**YHR177W, Uncharacterized protein YHR177W in Saccharomyces cerevisiae**

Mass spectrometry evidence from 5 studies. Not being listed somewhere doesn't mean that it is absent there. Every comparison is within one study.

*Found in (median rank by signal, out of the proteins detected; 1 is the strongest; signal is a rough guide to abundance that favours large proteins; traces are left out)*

• cultured cells	rank 2500 of 4800 (2 studies, 2500 to 2600)

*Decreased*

• Zeocin vs untreated, in wild-type cells [chromatin fraction of alpha-factor G1-arrested Saccharomyces cerevisiae cells]: 2.8× (n=3)

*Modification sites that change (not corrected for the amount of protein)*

• S210 and/or S212 phosphorylation (P38867): starvation vs exponential growth [Saccharomyces cerevisiae BY4741 cells]: 1.6× higher (n=2)
• S298 phosphorylation (P38867): nitrogen starvation vs exponential growth, wild type [Saccharomyces cerevisiae wild-type cells grown in synthetic dextrose complete medium]: 1.5× lower (n=6)